# Small membrane A-kinase anchor protein (C9h2orf88) in Rattus norvegicus

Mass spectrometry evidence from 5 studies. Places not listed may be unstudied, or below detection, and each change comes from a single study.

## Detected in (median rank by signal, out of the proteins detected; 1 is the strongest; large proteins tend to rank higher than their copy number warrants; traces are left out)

- testis; #3000 of 5600 (1 study)
- kidney tubules; #3800 of 5900 (1 study)
- hippocampus; #5600 of 8000 (3 studies, 2200 to 6200)